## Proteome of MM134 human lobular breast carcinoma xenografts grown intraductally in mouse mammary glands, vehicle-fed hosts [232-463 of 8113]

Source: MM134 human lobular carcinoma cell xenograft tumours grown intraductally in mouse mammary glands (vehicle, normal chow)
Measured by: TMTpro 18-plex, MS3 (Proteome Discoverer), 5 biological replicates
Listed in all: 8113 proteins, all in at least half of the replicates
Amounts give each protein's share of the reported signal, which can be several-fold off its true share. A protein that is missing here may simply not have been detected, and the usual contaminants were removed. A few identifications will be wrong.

232. JPT2 — 0.065%
233. PAPOLA — 0.064%
234. RANBP1 — 0.064%
235. RPS17 — 0.064%
236. RRM1 — 0.064%
237. P4HB — 0.064%
238. TOP1 — 0.064%
239. MYOF — 0.064%
240. THRAP3 — 0.064%
241. Hnrnpa2b1 from Mus musculus — 0.064%
242. EMSY — 0.064%
243. RBM39 — 0.064%
244. CAP1 — 0.064%
245. Hpx from Mus musculus — 0.064%
246. HNRNPDL — 0.064%
247. IQGAP1 — 0.063%
248. Pdia3 from Mus musculus — 0.063%
249. H1-10 — 0.063%
250. GLOD4 — 0.063%
251. NUCKS1 — 0.063%
252. SRSF3 — 0.063%
253. MCCC2 — 0.063%
254. Fbn1 from Mus musculus — 0.063%
255. ALDH6A1 — 0.063%
256. Ruvbl1 from Mus musculus — 0.062%
257. Col6a1 from Mus musculus — 0.062%
258. KRT19 — 0.062%
259. STMN1 — 0.062%
260. Col12a1 from Mus musculus — 0.062%
261. MTHFD1 — 0.062%
262. Msi2 from Mus musculus — 0.062%
263. EZR — 0.062%
264. Aoc3 from Mus musculus — 0.062%
265. Rbm17 from Mus musculus — 0.061%
266. SYAP1 — 0.061%
267. LTA4H — 0.061%
268. PCBP1 — 0.061%
269. APMAP — 0.06%
270. ANXA5 — 0.06%
271. LIG3 — 0.06%
272. HNRNPH3 — 0.06%
273. MB — 0.06%
274. RPL10A — 0.06%
275. HNRNPL — 0.06%
276. ECHS1 — 0.06%
277. ARPC2 — 0.06%
278. PPFIA1 — 0.06%
279. DDX21 — 0.06%
280. KHSRP — 0.06%
281. LIMA1 — 0.06%
282. SNRPD2 — 0.06%
283. UTRN — 0.06%
284. Usp7 from Mus musculus — 0.06%
285. EEF1B2 — 0.059%
286. RANBP3 — 0.059%
287. NUDT5 — 0.059%
288. HK1 — 0.059%
289. AKR1A1 — 0.059%
290. Pcbp2 from Mus musculus — 0.059%
291. NQO1 — 0.059%
292. GPI — 0.059%
293. ALDH3A2 — 0.059%
294. H3-5 from Mus musculus — 0.059%
295. NIT2 — 0.059%
296. COPA — 0.058%
297. Ctsd from Mus musculus — 0.058%
298. PPP2R1A — 0.058%
299. IARS2 — 0.058%
300. ADAR — 0.058%
301. Cbx3 from Mus musculus — 0.058%
302. SUCLG2 — 0.058%
303. F13a1 from Mus musculus — 0.058%
304. STRAP — 0.058%
305. RAB2A — 0.058%
306. Myh9 from Mus musculus — 0.058%
307. PITRM1 — 0.058%
308. ACBD3 — 0.057%
309. PDIA6 — 0.057%
310. SPR — 0.057%
311. H1-4 from Mus musculus — 0.057%
312. RPS4X — 0.057%
313. CD2AP — 0.056%
314. RALY — 0.056%
315. DDT — 0.056%
316. C4b from Mus musculus — 0.056%
317. Cd36 from Mus musculus — 0.056%
318. FKBP5 — 0.056%
319. U2AF2 — 0.056%
320. IVD — 0.056%
321. HNRNPF — 0.055%
322. EIF5A — 0.055%
323. EEF1D — 0.055%
324. HNRNPUL2 — 0.055%
325. UQCRC2 — 0.055%
326. DNAJC9 — 0.055%
327. UBE2N — 0.055%
328. Mrc1 from Mus musculus — 0.055%
329. RPL30 — 0.054%
330. EIF4A3 — 0.054%
331. Prdx5 from Mus musculus — 0.054%
332. CUL4B — 0.054%
333. CCDC6 — 0.054%
334. AKAP9 — 0.054%
335. RAB6A — 0.054%
336. DNAJA2 — 0.054%
337. CIRBP — 0.054%
338. LUC7L2 — 0.054%
339. CAND1 — 0.053%
340. PSMA5 — 0.053%
341. RPS25 — 0.053%
342. FH — 0.053%
343. ANP32A — 0.053%
344. ARF6 — 0.053%
345. SYNCRIP — 0.052%
346. EIF5B — 0.052%
347. HYOU1 — 0.052%
348. TUBA4A — 0.052%
349. C1QBP — 0.052%
350. Ca2 from Mus musculus — 0.052%
351. ERH — 0.052%
352. ARFIP1 — 0.052%
353. PRRC2C — 0.052%
354. Prdx6 from Mus musculus — 0.052%
355. EFTUD2 — 0.052%
356. ACADSB — 0.052%
357. CHID1 — 0.052%
358. HSD17B4 — 0.052%
359. DLD — 0.052%
360. S100A13 — 0.052%
361. Anpep from Mus musculus — 0.051%
362. ASPH — 0.051%
363. YWHAZ — 0.051%
364. ACIN1 — 0.051%
365. BUB3 — 0.051%
366. LMNB2 — 0.051%
367. Polr2a from Mus musculus — 0.051%
368. SRP9 — 0.051%
369. USP47 — 0.051%
370. CPSF7 — 0.05%
371. STIP1 — 0.05%
372. Hnrnpa3 from Mus musculus — 0.05%
373. PALM — 0.05%
374. CPSF6 — 0.05%
375. CCT2 — 0.05%
376. IARS1 — 0.05%
377. Spta1 from Mus musculus — 0.05%
378. RBBP4 — 0.05%
379. RPL5 — 0.05%
380. RNH1 — 0.05%
381. CAPZB — 0.05%
382. ARCN1 — 0.05%
383. Ces1d from Mus musculus — 0.05%
384. DCXR — 0.05%
385. Lrp1 from Mus musculus — 0.05%
386. GOLM1 — 0.05%
387. ANXA6 — 0.049%
388. MAGOHB — 0.049%
389. SMC2 — 0.049%
390. CDV3 — 0.049%
391. DDX39B — 0.049%
392. Lama2 from Mus musculus — 0.049%
393. RPS20 — 0.049%
394. Srp54 from Mus musculus — 0.049%
395. Ppwd1 from Mus musculus — 0.049%
396. ETF1 — 0.049%
397. EIF4A2 — 0.049%
398. NONO — 0.048%
399. USO1 — 0.048%
400. HGD — 0.048%
401. ACTR2 — 0.048%
402. RAB25 — 0.048%
403. RPS2 — 0.048%
404. MYO6 — 0.048%
405. ABCE1 — 0.048%
406. CACNA2D2 — 0.048%
407. Lamc1 from Mus musculus — 0.048%
408. ZRANB2 — 0.048%
409. Prx from Mus musculus — 0.048%
410. SSBP1 — 0.048%
411. GSN — 0.048%
412. PSMB7 — 0.048%
413. RPL24 — 0.048%
414. Plec from Mus musculus — 0.047%
415. SRP72 — 0.047%
416. NHERF1 — 0.047%
417. TMOD3 — 0.047%
418. CLIC1 — 0.047%
419. KDM1A — 0.047%
420. HEXB — 0.047%
421. HADHB — 0.047%
422. PSMA1 — 0.047%
423. CD44 — 0.046%
424. CCT8 — 0.046%
425. SOD2 — 0.046%
426. HADH — 0.046%
427. CMAS — 0.046%
428. RPS6 — 0.046%
429. Ppm1g from Mus musculus — 0.046%
430. HNRNPM — 0.046%
431. Gstz1 from Mus musculus — 0.046%
432. BAG1 — 0.046%
433. SQOR — 0.046%
434. Sncg from Mus musculus — 0.046%
435. ACADVL — 0.045%
436. Epb41l2 from Mus musculus — 0.045%
437. Eif3f from Mus musculus — 0.045%
438. HEBP1 — 0.045%
439. Sf1 from Mus musculus — 0.045%
440. PSMC2 — 0.045%
441. Vps29 from Mus musculus — 0.045%
442. LGALS3BP — 0.045%
443. FLOT2 — 0.045%
444. RAB27B — 0.045%
445. TRIM28 — 0.045%
446. RPS7 — 0.045%
447. ADIRF — 0.044%
448. HTATSF1 — 0.044%
449. RPS18 — 0.044%
450. SSH3 — 0.044%
451. GSTT2B — 0.044%
452. ZNF638 — 0.044%
453. STRBP — 0.044%
454. RPN1 — 0.044%
455. Aldh2 from Mus musculus — 0.044%
456. SMS — 0.044%
457. RPS9 — 0.044%
458. PPA1 — 0.044%
459. Fga from Mus musculus — 0.044%
460. Gpd1 from Mus musculus — 0.044%
461. AIFM1 — 0.044%
462. ARFGEF3 — 0.044%
463. ISOC1 — 0.044%